COQ7 NADPH-dependent 3-demethoxyubiquinone 3-hydroxylase, mitochondrial in Homo sapiens (entries 1 to 156 of 313)

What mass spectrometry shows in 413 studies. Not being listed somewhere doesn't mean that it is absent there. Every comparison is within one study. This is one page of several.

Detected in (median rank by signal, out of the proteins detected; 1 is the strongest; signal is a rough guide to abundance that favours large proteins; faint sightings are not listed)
- soleus muscle  #650 of 4700 (2 studies, 470 to 820)
- left atrium  #700 of 5300 (1 study)
- left ventricle myocardium  #500 of 2700 (3 studies, 300 to 1200)
- interventricular septum  #770 of 5400 (1 study)
- right atrium  #810 of 5200 (2 studies, 800 to 820)
- left ventricle  #850 of 5000 (5 studies, 620 to 1100)
- heart left ventricle  #800 of 4300 (4 studies, 680 to 1100)
- myocardium  #650 of 2800 (1 study)
- jejunal enterocytes  #1100 of 6200 (1 study)
- heart  #810 of 3100 (4 studies, 480 to 1200)
- skeletal muscle fibers  #700 of 2200 (7 studies, 430 to 940)
- muscle-tendon tissue  #850 of 3000 (1 study)
- high-grade glioma  #1100 of 4600 (1 study)
- right ventricle myocardium  #880 of 2600 (1 study)
- skeletal muscle  #840 of 2100 (16 studies, middle half 690 to 1100)
- type 1 skeletal muscle fibers  #800 of 1900 (1 study)
- kidney tubules  #1300 of 5000 (1 study)
- jejunal mucosa  #1600 of 6400 (1 study)
- diffuse intrinsic pontine glioma cells  #1200 of 3800 (1 study)
- left atrial appendage  #940 of 2200 (1 study)
- skin tumor  #1700 of 6500 (1 study)
- type 2 skeletal muscle fibers  #950 of 1900 (1 study)
- BE(2)-C cells  #2000 of 7400 (1 study)
- right atrial appendage  #1500 of 3900 (1 study)
- MDA-MB-468 cells  #2600 of 11000 (1 study)
- leukemic stem/progenitor cells  #2300 of 7800 (1 study)
- cardiac microtissue  #1500 of 3300 (1 study)
- germinal vesicle oocytes  #2100 of 6000 (1 study)
- KM12C cells  #2200 of 6800 (1 study)
- prostate tumor orthograft (Homo sapiens with Mus musculus)  #1500 of 3000 (1 study)
- mobilized peripheral blood CD34+ cells  #2500 of 8300 (1 study)
- rectal cancer  #1800 of 4000 (1 study)
- adrenal gland  #2300 of 6900 (2 studies)
- 2-cell embryo  #2200 of 6100 (1 study)
- iPSC-derived macrophages  #2800 of 9100 (1 study)
- Merkel cell carcinoma xenograft tumor (Homo sapiens with Mus musculus)  #3200 of 11000 (1 study)
- primary hepatocytes  #2300 of 5400 (2 studies, 2100 to 2500)
- kidney  #2300 of 5400 (2 studies, 2000 to 2600)
- kidney cortex  #2500 of 6200 (1 study)
- colon goblet cells  #2600 of 6800 (1 study)
- KM12SM cells  #2600 of 6700 (1 study)
- pheochromocytoma cells  #2000 of 3600 (1 study)
- SK-N-BE(2) cells  #2900 of 7600 (1 study)
- Caco-2 cells  #2400 of 5200 (1 study)
- intestine  #1700 of 2600 (1 study)
- hepatocytes  #2100 of 3800 (6 studies, 1600 to 2500)
- MFM223 and MDA-MB-231 cells  #2800 of 6900 (1 study)
- cerebellum  #2000 of 3300 (2 studies, 1400 to 2500)
- thoracic aorta  #2800 of 6800 (1 study)
- kidney tubulointerstitium  #2900 of 6800 (1 study)
- perirhinal cortex  #2400 of 4900 (1 study)
- pancreatic tumor  #3200 of 8200 (2 studies, 1800 to 4500)
- substantia nigra  #2500 of 5200 (1 study)
- liver  #2500 of 5000 (12 studies, middle half 2200 to 2900)
- temporal cortex  #2500 of 4800 (2 studies, 2300 to 2700)
- subcutaneous adipose tissue  #2500 of 4800 (2 studies)
- induced hepatocytes  #2800 of 5900 (1 study)
- RPMI-8226 cells  #2800 of 6200 (2 studies, 2500 to 3100)
- hepatocyte-like cells  #2100 of 3300 (1 study)
- cerebral cortex  #2500 of 4600 (2 studies, 2400 to 2600)
- SK-BR-3 cells  #2100 of 3200 (1 study)
- frontal cortex  #2700 of 5500 (2 studies, 2600 to 2800)
- mitral valve  #2000 of 3000 (1 study)
- VL-17A cells  #2900 of 6100 (1 study)
- colon  #2500 of 4400 (4 studies, 1100 to 2800)
- cortical organoids  #2900 of 6100 (1 study)
- MV4-11 cells  #3100 of 6700 (5 studies, 2300 to 5700)
- AML cells  #2900 of 6000 (3 studies, 2300 to 3300)
- colorectal adenoma  #2700 of 5200 (2 studies, 2600 to 2900)
- 22Rv1 cells  #2700 of 5200 (5 studies, 1300 to 3100)
- colorectal cancer organoids  #3100 of 6400 (1 study)
- LS180 cells  #4000 of 11000 (1 study)
- patient-derived tumoroids  #3200 of 6600 (1 study)
- jejunal enteroids  #3200 of 6700 (1 study)
- induced neurons  #3400 of 7600 (1 study)
- transplanted colon organoids  #3200 of 6700 (1 study)
- Flp-In T-REx 293 cells  #3600 of 8300 (1 study)
- Calu-3 cells  #3400 of 7400 (2 studies, 2300 to 4500)
- KM12 cells  #2600 of 4300 (1 study)
- VCaP cells  #3200 of 6300 (2 studies, 2600 to 3700)
- prefrontal cortex  #3700 of 8500 (1 study)
- peripheral blood mononuclear cells  #3100 of 5900 (2 studies, 1800 to 4400)
- TT cells  #3600 of 8100 (1 study)
- SEM cells  #3700 of 8100 (1 study)
- bile duct  #2800 of 4600 (1 study)
- brain  #3000 of 5500 (2 studies, 2400 to 3700)
- C3A cells  #2400 of 3400 (1 study)
- hepatocyte spheroids  #2500 of 3700 (1 study)
- white matter  #2500 of 3600 (1 study)
- LS1034 cells  #3700 of 7900 (1 study)
- bronchoalveolar lavage fluid  #2800 of 4600 (1 study)
- colorectal tumor  #3700 of 8000 (2 studies, 3600 to 3800)
- KYSE-270 cells  #3800 of 8300 (1 study)
- intestinal organoid monolayers (Homo sapiens with microbial community)  #3300 of 6300 (1 study)
- bronchial epithelial cells  #2600 of 3700 (1 study)
- occipital artery  #2700 of 4200 (1 study)
- stem cell-derived islets  #2900 of 4700 (1 study)
- stem cell-derived cardiomyocyte aggregates  #2700 of 4000 (1 study)
- entorhinal cortex  #2900 of 4800 (1 study)
- iPSC-derived microglia  #3500 of 6700 (2 studies, 3400 to 3600)
- HL-60 cells  #3200 of 5700 (1 study)
- exocrine pancreas  #3300 of 5800 (2 studies, 3200 to 3400)
- pancreas  #3400 of 6300 (2 studies, 3300 to 3600)
- cultured adipocytes  #3400 of 6000 (1 study)
- liver spheroids  #3400 of 5900 (1 study)
- A549-ACE2 cells (Homo sapiens with Severe acute respiratory syndrome coronavirus 2)  #3500 of 6300 (1 study)
- monocyte-derived macrophages  #3300 of 5700 (4 studies, 2200 to 3900)
- CD4+ T cells  #3800 of 7700 (1 study)
- iPSC-derived cardiomyocytes  #3500 of 6200 (3 studies, 1700 to 4800)
- acute myeloid leukemia cells  #2900 of 4300 (1 study)
- OCI-AML3 cells  #3200 of 5200 (2 studies, 2300 to 4000)
- Capan-2 cells  #3100 of 4900 (1 study)
- Flp-In 293 cells  #3800 of 7700 (1 study)
- OCI-AML2 cells  #3200 of 5200 (2 studies, 2400 to 4000)
- MCF-7 cells  #3700 of 7000 (12 studies, middle half 2900 to 4400)
- ovarian tumor  #4000 of 8100 (2 studies, 3800 to 4200)
- cardiac organoids  #3200 of 5200 (2 studies, 2100 to 4300)
- A549-ACE2 cells  #3500 of 6300 (1 study)
- iPSC-derived dopaminergic neurons  #4200 of 8800 (1 study)
- head and neck squamous cell carcinoma tumor  #4300 of 9200 (1 study)
- esophagus  #3500 of 6000 (1 study)
- HEK293 cells  #3800 of 7100 (23 studies, middle half 2700 to 4600)
- hippocampus  #3100 of 4700 (2 studies, 2700 to 3400)
- prostate cancer organoids  #3800 of 7100 (1 study)
- SU.86.86 cells  #4000 of 7900 (1 study)
- CA1 region of hippocampus  #3300 of 5300 (1 study)
- SW620 cells  #3900 of 7300 (2 studies, 3600 to 4100)
- SH-SY5Y cells  #4200 of 8400 (6 studies, 2800 to 5700)
- pancreatic islets  #3800 of 6900 (1 study)
- BT-549 cells  #3800 of 7000 (1 study)
- pluripotent stem cells  #3400 of 5600 (1 study)
- SW480 cells  #4000 of 7900 (3 studies, 3800 to 4500)
- SK-MEL-28 cells  #4700 of 11000 (1 study)
- exocrine pancreas parenchyma  #3500 of 5900 (1 study)
- SW1463 cells  #4200 of 8600 (1 study)
- OV231 cells  #3900 of 7200 (1 study)
- HAP1 cells  #3900 of 7200 (7 studies, 110 to 5800)
- T47D cells  #3700 of 6400 (2 studies, 3400 to 4000)
- QBI-293 cells  #3900 of 7000 (1 study)
- skin  #3200 of 4800 (1 study)
- AML blasts  #3400 of 5000 (1 study)
- synovial membrane  #4000 of 7000 (1 study)
- PLB-985 cells  #3600 of 5900 (1 study)
- D283 Med cells  #4600 of 9600 (1 study)
- blastocyst  #3600 of 5800 (1 study)
- K562 cells  #4200 of 7700 (7 studies, 3900 to 5100)
- peripheral blood leukemia cells  #3600 of 5700 (2 studies, 3500 to 3800)
- mammary xenograft tumor (Homo sapiens with Mus musculus)  #4300 of 8100 (1 study)
- EBC-1 cells  #4100 of 7100 (1 study)
- A431 cells  #4300 of 8000 (2 studies, 4100 to 4500)
- iPSC-derived astrocytes  #3800 of 6100 (2 studies, 2800 to 4800)
- A375 cells  #4000 of 6800 (7 studies, 2900 to 5500)
- A549-hACE2 cells (Homo sapiens with Severe acute respiratory syndrome coronavirus 2)  #4000 of 6700 (1 study)
- differentiated neural progenitor cells  #3800 of 5900 (1 study)
- LP-1 cells  #4400 of 8100 (1 study)
- T-REx-293 cells  #4600 of 8900 (1 study)